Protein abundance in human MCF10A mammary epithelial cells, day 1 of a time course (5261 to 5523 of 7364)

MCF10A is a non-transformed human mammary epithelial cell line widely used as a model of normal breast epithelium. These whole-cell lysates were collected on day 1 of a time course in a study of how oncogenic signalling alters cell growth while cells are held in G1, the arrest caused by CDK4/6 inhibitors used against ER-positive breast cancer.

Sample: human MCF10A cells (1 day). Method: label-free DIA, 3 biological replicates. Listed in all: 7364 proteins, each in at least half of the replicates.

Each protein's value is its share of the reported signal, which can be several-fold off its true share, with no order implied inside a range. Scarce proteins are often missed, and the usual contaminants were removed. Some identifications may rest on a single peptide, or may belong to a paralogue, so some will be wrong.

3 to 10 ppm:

| gene | protein id | protein name |
| --- | --- | --- |
| ACP6 | Q9NPH0 | Lysophosphatidic acid phosphatase type 6 |
| ACTR3B | Q9P1U1 | Actin-related protein 3B |
| ADGRG6 | Q86SQ4 | Adhesion G-protein coupled receptor G6 |
| ADRA2B | P18089 | Alpha-2B adrenergic receptor |
| ALDH6A1 | Q02252 | Methylmalonate-semialdehyde/malonate-semialdehyde dehydrogenase [acylating], mitochondrial |
| APAF1 | O14727 | Apoptotic protease-activating factor 1 |
| APPL2 | Q8NEU8 | DCC-interacting protein 13-beta |
| APTX | Q7Z2E3 | Aprataxin |
| ARID1B | Q8NFD5 | AT-rich interactive domain-containing protein 1B |
| ARL15 | Q9NXU5 | ADP-ribosylation factor-like protein 15 |
| ARRB1 | P49407 | Beta-arrestin-1 |
| ATP11C | Q8NB49 | Phospholipid-transporting ATPase IG |
| ATP13A3 | Q9H7F0 | Polyamine-transporting ATPase 13A3 |
| ATPAF2 | Q8N5M1 | ATP synthase mitochondrial F1 complex assembly factor 2 |
| B3GALT6 | Q96L58 | Beta-1,3-galactosyltransferase 6 |
| B4GAT1 | O43505 | Beta-1,4-glucuronyltransferase 1 |
| BAG2 | O95816 | BAG family molecular chaperone regulator 2 |
| BET1 | O15155 | BET1 homolog |
| BPHL | Q86WA6 | Serine hydrolase BPHL |
| BRAP | Q7Z569 | BRCA1-associated protein |
| BRD7 | Q9NPI1 | Bromodomain-containing protein 7 |
| C1orf52 | Q8N6N3 | UPF0690 protein C1orf52 |
| CCDC186 | Q7Z3E2 | Coiled-coil domain-containing protein 186 |
| CDK13 | Q14004 | Cyclin-dependent kinase 13 |
| CDK8 | P49336 | Cyclin-dependent kinase 8 |
| CLCN3 | P51790 | H(+)/Cl(-) exchange transporter 3 |
| CLK4 | Q9HAZ1 | Dual specificity protein kinase CLK4 |
| COX15 | Q7KZN9 | Heme A synthase COX15 |
| CRTC2 | Q53ET0 | CREB-regulated transcription coactivator 2 |
| CTDSPL2 | Q05D32 | CTD small phosphatase-like protein 2 |
| D2HGDH | Q8N465 | D-2-hydroxyglutarate dehydrogenase, mitochondrial |
| DAPK3 | O43293 | Death-associated protein kinase 3 |
| DCAF5 | Q96JK2 | DDB1- and CUL4-associated factor 5 |
| DDB2 | Q92466 | DNA damage-binding protein 2 |
| DEF6 | Q9H4E7 | Differentially expressed in FDCP 6 homolog |
| DNAJC5 | Q9H3Z4 | DnaJ homolog subfamily C member 5 |
| DUSP9 | Q99956 | Dual specificity protein phosphatase 9 |
| E2F4 | Q16254 | Transcription factor E2F4 |
| EPN3 | Q9H201 | Epsin-3 |
| FAM133B | Q5BKY9 | Protein FAM133B |
| FAM83D | Q9H4H8 | Protein FAM83D |
| FAM98C | Q17RN3 | Protein FAM98C |
| FREM2 | Q5SZK8 | FRAS1-related extracellular matrix protein 2 |
| FRMD6 | Q96NE9 | FERM domain-containing protein 6 |
| FSAF1 | Q8NDD1 | 40S small subunit processome assembly factor 1 |
| FYCO1 | Q9BQS8 | FYVE and coiled-coil domain-containing protein 1 |
| GALNT14 | Q96FL9 | Polypeptide N-acetylgalactosaminyltransferase 14 |
| GDAP2 | Q9NXN4 | Ganglioside-induced differentiation-associated protein 2 |
| GFOD1 | Q9NXC2 | Glucose-fructose oxidoreductase domain-containing protein 1 |
| GLUL | P15104 | Glutamine synthetase |
| GPATCH11 | Q8N954 | G patch domain-containing protein 11 |
| H2AC4/H2AC25/H2AC6 | P04908 | Histone H2A type 1-B/E |
| HDAC3 | O15379 | Histone deacetylase 3 |
| HPDL | Q96IR7 | 4-hydroxyphenylpyruvate dioxygenase-like protein |
| ICAM1 | P05362 | Intercellular adhesion molecule 1 |
| INPP4A | Q96PE3 | Inositol polyphosphate-4-phosphatase type I A |
| INTS2 | Q9H0H0 | Integrator complex subunit 2 |
| IRAK4 | Q9NWZ3 | Interleukin-1 receptor-associated kinase 4 |
| IRF2BP1 | Q8IU81 | Interferon regulatory factor 2-binding protein 1 |
| KDM5B | Q9UGL1 | Lysine-specific demethylase 5B |
| KMO | O15229 | Kynurenine 3-monooxygenase |
| KNSTRN | Q9Y448 | Small kinetochore-associated protein |
| KRTCAP2 | Q8N6L1 | Dolichyl-diphosphooligosaccharide--protein glycosyltransferase subunit KCP2 |
| LCMT2 | O60294 | tRNA wybutosine-synthesizing protein 4 |
| LIMK2 | P53671 | LIM domain kinase 2 |
| MADD | A0A0A0MRB5 | MAP kinase-activating death domain protein |
| MALSU1 | Q96EH3 | Mitochondrial assembly of ribosomal large subunit protein 1 |
| MAP3K4 | Q9Y6R4 | Mitogen-activated protein kinase kinase kinase 4 |
| MAX | P61244 | Protein max |
| MECP2 | P51608 | Methyl-CpG-binding protein 2 |
| MICU1 | Q9BPX6 | Calcium uptake protein 1, mitochondrial |
| MKLN1 | Q9UL63 | Muskelin |
| MLST8 | Q9BVC4 | Target of rapamycin complex subunit LST8 |
| MRGBP | Q9NV56 | MRG/MORF4L-binding protein |
| MRPL52 | Q86TS9 | Large ribosomal subunit protein mL52 |
| MTERF4 | Q7Z6M4 | Transcription termination factor 4, mitochondrial |
| MTHFS | P49914 | 5-formyltetrahydrofolate cyclo-ligase |
| NCK2 | O43639 | Cytoplasmic protein NCK2 |
| NCOA4 | Q13772 | Nuclear receptor coactivator 4 |
| NDUFV3 | P56181 | NADH dehydrogenase [ubiquinone] flavoprotein 3, mitochondrial |
| NFKBIB | Q15653 | NF-kappa-B inhibitor beta |
| NQO2 | P16083 | Ribosyldihydronicotinamide dehydrogenase [quinone] |
| NSUN4 | Q96CB9 | 5-cytosine rRNA methyltransferase NSUN4 |
| NUSAP1 | Q9BXS6 | Nucleolar and spindle-associated protein 1 |
| PARP9 | Q8IXQ6 | Protein mono-ADP-ribosyltransferase PARP9 |
| PDSS1 | Q5T2R2 | All trans-polyprenyl-diphosphate synthase PDSS1 |
| PEX16 | Q9Y5Y5 | Peroxisomal membrane protein PEX16 |
| PICK1 | Q9NRD5 | PRKCA-binding protein |
| PIP4P1 | Q86T03 | Type 1 phosphatidylinositol 4,5-bisphosphate 4-phosphatase |
| PLEKHA2 | Q9HB19 | Pleckstrin homology domain-containing family A member 2 |
| PLEKHG5 | O94827 | Pleckstrin homology domain-containing family G member 5 |
| POMK | Q9H5K3 | Protein O-mannose kinase |
| PREX1 | Q8TCU6 | Phosphatidylinositol 3,4,5-trisphosphate-dependent Rac exchanger 1 protein |
| PRKAG2 | Q9UGJ0 | 5'-AMP-activated protein kinase subunit gamma-2 |
| PRKCZ | Q05513 | Protein kinase C zeta type |
| PTDSS2 | Q9BVG9 | Phosphatidylserine synthase 2 |
| PTGR2 | Q8N8N7 | Prostaglandin reductase 2 |
| RAB29 | O14966 | Ras-related protein Rab-7L1 |
| RAB6D | Q53S08 | Ras-related protein Rab-6D |
| RAD18 | Q9NS91 | E3 ubiquitin-protein ligase RAD18 |
| RAD51C | O43502 | DNA repair protein RAD51 homolog 3 |
| RBCK1 | Q9BYM8 | RanBP-type and C3HC4-type zinc finger-containing protein 1 |
| RBM38 | Q9H0Z9 | RNA-binding protein 38 |
| RBPJ | Q06330 | Recombining binding protein suppressor of hairless |
| REEP6 | Q96HR9 | Receptor expression-enhancing protein 6 |
| RNASEH2C | Q8TDP1 | Ribonuclease H2 subunit C |
| RNF13 | O43567 | E3 ubiquitin-protein ligase RNF13 |
| RPL37 | P61927 | Large ribosomal subunit protein eL37 |
| RPS6KB2 | Q9UBS0 | Ribosomal protein S6 kinase beta-2 |
| SCLY | Q96I15 | Selenocysteine lyase |
| SGTB | Q96EQ0 | Small glutamine-rich tetratricopeptide repeat-containing protein beta |
| SIRT3 | Q9NTG7 | NAD-dependent protein deacetylase sirtuin-3, mitochondrial |
| SLC22A5 | O76082 | Organic cation/carnitine transporter 2 |
| SLC35A2 | P78381 | UDP-galactose translocator |
| SMAD3 | P84022 | Mothers against decapentaplegic homolog 3 |
| SMAGP | Q0VAQ4 | Small cell adhesion glycoprotein |
| SMG5 | Q9UPR3 | Nonsense-mediated mRNA decay factor SMG5 |
| SNIP1 | Q8TAD8 | Smad nuclear-interacting protein 1 |
| SP1 | P08047 | Transcription factor Sp1 |
| SPEN | Q96T58 | Msx2-interacting protein |
| TAF6L | Q9Y6J9 | TAF6-like RNA polymerase II p300/CBP-associated factor-associated factor 65 kDa subunit 6L |
| TBC1D10A | Q9BXI6 | TBC1 domain family member 10A |
| TBPL1 | P62380 | TATA box-binding protein-like 1 |
| TCHHL1 | Q5QJ38 | Trichohyalin-like protein 1 |
| TDP1 | Q9NUW8 | Tyrosyl-DNA phosphodiesterase 1 |
| TGOLN2 | O43493 | Trans-Golgi network integral membrane protein 2 |
| THEM4 | Q5T1C6 | Acyl-coenzyme A thioesterase THEM4 |
| TIMM17B | O60830 | Mitochondrial import inner membrane translocase subunit Tim17-B |
| TMEM38B | Q9NVV0 | Trimeric intracellular cation channel type B |
| TMEM41B | Q5BJD5 | Transmembrane protein 41B |
| TP63 | Q9H3D4 | Tumor protein 63 |
| TRMT10A | Q8TBZ6 | tRNA methyltransferase 10 homolog A |
| TRMT61B | Q9BVS5 | tRNA (adenine(58)-N(1))-methyltransferase, mitochondrial |
| TSEN54 | Q7Z6J9 | tRNA-splicing endonuclease subunit Sen54 |
| TXNDC11 | Q6PKC3 | Thioredoxin domain-containing protein 11 |
| ULBP2 | Q9BZM5 | UL16-binding protein 2 |
| USP11 | G5E9A6 | Ubiquitin carboxyl-terminal hydrolase |
| USP22 | Q9UPT9 | Ubiquitin carboxyl-terminal hydrolase 22 |
| WDR37 | Q9Y2I8 | WD repeat-containing protein 37 |
| WDR47 | O94967 | WD repeat-containing protein 47 |
| WDR48 | Q8TAF3 | WD repeat-containing protein 48 |
| WLS | Q5T9L3 | Protein wntless homolog |
| ZC3H13 | Q5T200 | Zinc finger CCCH domain-containing protein 13 |
| ZFP91 | Q96JP5 | E3 ubiquitin-protein ligase ZFP91 |
| ZKSCAN8 | Q15776 | Zinc finger protein with KRAB and SCAN domains 8 |
| ZMYM4 | Q5VZL5 | Zinc finger MYM-type protein 4 |
| ZNF512B | Q96KM6 | Zinc finger protein 512B |

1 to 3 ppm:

| gene | accession | protein name |
| --- | --- | --- |
| A2ML1 | A8K2U0 | Alpha-2-macroglobulin-like protein 1 |
| ALAS1 | P13196 | 5-aminolevulinate synthase, non-specific, mitochondrial |
| ALS2CL | Q60I27 | ALS2 C-terminal-like protein |
| ANAPC16 | Q96DE5 | Anaphase-promoting complex subunit 16 |
| ARHGAP10 | A1A4S6 | Rho GTPase-activating protein 10 |
| ARL6 | Q9H0F7 | ADP-ribosylation factor-like protein 6 |
| B3GNT3 | Q9Y2A9 | N-acetyllactosaminide beta-1,3-N-acetylglucosaminyltransferase 3 |
| BAG4 | O95429 | BAG family molecular chaperone regulator 4 |
| BCL2L12 | Q9HB09 | Bcl-2-like protein 12 |
| BDH2 | Q9BUT1 | Dehydrogenase/reductase SDR family member 6 |
| BIRC2 | Q13490 | Baculoviral IAP repeat-containing protein 2 |
| CARD19 | Q96LW7 | Caspase recruitment domain-containing protein 19 |
| CBLL1 | Q75N03 | E3 ubiquitin-protein ligase Hakai |
| CCDC32 | Q9BV29 | Coiled-coil domain-containing protein 32 |
| CCDC90B | Q9GZT6 | Coiled-coil domain-containing protein 90B, mitochondrial |
| CCNDBP1 | O95273 | Cyclin-D1-binding protein 1 |
| CCNH | P51946 | Cyclin-H |
| CDC42EP5 | Q6NZY7 | Cdc42 effector protein 5 |
| CDK16 | Q00536 | Cyclin-dependent kinase 16 |
| CDKAL1 | Q5VV42 | Threonylcarbamoyladenosine tRNA methylthiotransferase |
| CELSR1 | Q9NYQ6 | Cadherin EGF LAG seven-pass G-type receptor 1 |
| CERS6 | Q6ZMG9 | Ceramide synthase 6 |
| CGREF1 | Q99674 | Cell growth regulator with EF hand domain protein 1 |
| CIAO3 | Q9H6Q4 | Cytosolic iron-sulfur assembly component 3 |
| CLSTN1 | O94985 | Calsyntenin-1 |
| CLU | P10909 | Clusterin |
| CNBP | P62633 | CCHC-type zinc finger nucleic acid binding protein |
| CNOT6L/CNOT6 | Q96LI5 | CCR4-NOT transcription complex subunit 6-like |
| CTCF | P49711 | Transcriptional repressor CTCF |
| CYBA | P13498 | Cytochrome b-245 light chain |
| DGAT1 | O75907 | Diacylglycerol O-acyltransferase 1 |
| DMAC2L | Q99766 | ATP synthase subunit s, mitochondrial |
| DNAJB14 | Q8TBM8 | DnaJ homolog subfamily B member 14 |
| DNAJB2 | P25686 | DnaJ homolog subfamily B member 2 |
| DYRK1A | Q13627 | Dual specificity tyrosine-phosphorylation-regulated kinase 1A |
| EHMT2 | A0A0G2JIS2 | Histone-lysine N-methyltransferase EHMT2 |
| ENOSF1 | Q7L5Y1 | Mitochondrial enolase superfamily member 1 |
| EPM2AIP1 | Q7L775 | EPM2A-interacting protein 1 |
| FAM83F | Q8NEG4 | Protein FAM83F |
| FBN2 | P35556 | Fibrillin-2 |
| FCF1 | Q9Y324 | rRNA-processing protein FCF1 homolog |
| GEMIN2 | A0A3B3IU42 | Gem-associated protein 2 |
| GLIPR1 | P48060 | Glioma pathogenesis-related protein 1 |
| GNG5 | P63218 | Guanine nucleotide-binding protein G(I)/G(S)/G(O) subunit gamma-5 |
| GSTCD | Q8NEC7 | Glutathione S-transferase C-terminal domain-containing protein |
| GTPBP3 | Q969Y2 | 5-taurinomethyluridine-[tRNA] synthase subunit GTPB3, mitochondrial |
| GUSB | P08236 | Beta-glucuronidase |
| GXYLT1 | Q4G148 | Glucoside xylosyltransferase 1 |
| HINT3 | Q9NQE9 | Adenosine 5'-monophosphoramidase HINT3 |
| HMGXB4 | Q9UGU5 | HMG domain-containing protein 4 |
| HSD17B8 | Q92506 | (3R)-3-hydroxyacyl-CoA dehydrogenase |
| IFIT5 | Q13325 | Interferon-induced protein with tetratricopeptide repeats 5 |
| IPO13 | O94829 | Importin-13 |
| JAK1 | P23458 | Tyrosine-protein kinase JAK1 |
| KCTD1 | Q719H9 | BTB/POZ domain-containing protein KCTD1 |
| KLHL18 | O94889 | Kelch-like protein 18 |
| MAP2K6 | P52564 | Dual specificity mitogen-activated protein kinase kinase 6 |
| MAPK8 | P45983 | Mitogen-activated protein kinase 8 |
| MAPRE3 | Q9UPY8 | Microtubule-associated protein RP/EB family member 3 |
| MAST2 | Q6P0Q8 | Microtubule-associated serine/threonine-protein kinase 2 |
| MED18 | Q9BUE0 | Mediator of RNA polymerase II transcription subunit 18 |
| MFSD3 | Q96ES6 | Major facilitator superfamily domain-containing protein 3 |
| MROH6 | A6NGR9 | Maestro heat-like repeat-containing protein family member 6 |
| MTSS2 | Q765P7 | Protein MTSS 2 |
| NAT1 | P18440 | Arylamine N-acetyltransferase 1 |
| NHLRC3 | Q5JS37 | NHL repeat-containing protein 3 |
| NOMO1 | Q15155 | BOS complex subunit NOMO1 |
| NUP42 | O15504 | Nucleoporin NUP42 |
| PGM2L1 | Q6PCE3 | Glucose 1,6-bisphosphate synthase |
| PHRF1 | Q9P1Y6 | PHD and RING finger domain-containing protein 1 |
| PIAS4 | Q8N2W9 | E3 SUMO-protein ligase PIAS4 |
| PIP5K1C | O60331 | Phosphatidylinositol 4-phosphate 5-kinase type-1 gamma |
| POMGNT1 | Q8WZA1 | Protein O-linked-mannose beta-1,2-N-acetylglucosaminyltransferase 1 |
| POP7 | O75817 | Ribonuclease P protein subunit p20 |
| PPCDC | Q96CD2 | Phosphopantothenoylcysteine decarboxylase |
| PPP1R21 | Q6ZMI0 | Protein phosphatase 1 regulatory subunit 21 |
| PRKAR2B | P31323 | cAMP-dependent protein kinase type II-beta regulatory subunit |
| PRPF18 | Q99633 | Pre-mRNA-splicing factor 18 |
| PTPN14 | Q15678 | Tyrosine-protein phosphatase non-receptor type 14 |
| R3HCC1 | Q9Y3T6 | R3H and coiled-coil domain-containing protein 1 |
| RABAC1 | Q9UI14 | Prenylated Rab acceptor protein 1 |
| RAD1 | O60671 | Cell cycle checkpoint protein RAD1 |
| RAP2A | P10114 | Ras-related protein Rap-2a |
| RASSF7 | Q02833 | Ras association domain-containing protein 7 |
| RIOX1 | Q9H6W3 | Ribosomal oxygenase 1 |
| RNF149 | Q8NC42 | E3 ubiquitin-protein ligase RNF149 |
| RRP36 | Q96EU6 | Ribosomal RNA processing protein 36 homolog |
| RSRC1 | Q96IZ7 | Serine/Arginine-related protein 53 |
| SAMD1 | Q6SPF0 | Sterile alpha motif domain-containing protein 1 |
| SERINC1 | Q9NRX5 | Serine incorporator 1 |
| SGPP1 | Q9BX95 | Sphingosine-1-phosphate phosphatase 1 |
| SHARPIN | Q9H0F6 | Sharpin |
| SKP2 | Q13309 | S-phase kinase-associated protein 2 |
| SLC25A18 | Q9H1K4 | Mitochondrial glutamate carrier 2 |
| SMAD4 | Q13485 | Mothers against decapentaplegic homolog 4 |
| STARD3NL | O95772 | STARD3 N-terminal-like protein |
| SYK | P43405 | Tyrosine-protein kinase SYK |
| TBC1D22B | Q9NU19 | TBC1 domain family member 22B |
| TDRKH | Q9Y2W6 | Tudor and KH domain-containing protein |
| TMED8 | Q6PL24 | Protein TMED8 |
| TMEM222 | Q9H0R3 | Transmembrane protein 222 |
| TNFRSF10D | Q9UBN6 | Tumor necrosis factor receptor superfamily member 10D |
| TNK1 | Q13470 | Non-receptor tyrosine-protein kinase TNK1 |
| TRAPPC10 | P48553 | Trafficking protein particle complex subunit 10 |
| TRIAP1 | O43715 | TP53-regulated inhibitor of apoptosis 1 |
| TTC39C | Q8N584 | Tetratricopeptide repeat protein 39C |
| TUT7 | Q5VYS8 | Terminal uridylyltransferase 7 |
| TYMS | P04818 | Thymidylate synthase |
| UPRT | Q96BW1 | Uracil phosphoribosyltransferase homolog |
| VEZT | Q9HBM0 | Vezatin |
| VGLL4 | Q14135 | Transcription cofactor vestigial-like protein 4 |
| VMA22 | Q96NT0 | Vacuolar ATPase assembly protein VMA22 |
| VPS37C | A5D8V6 | Vacuolar protein sorting-associated protein 37C |
| WASF3 | Q9UPY6 | Actin-binding protein WASF3 |
| ZBTB8OS | Q8IWT0 | Protein archease |
| ZNF687 | Q8N1G0 | Zinc finger protein 687 |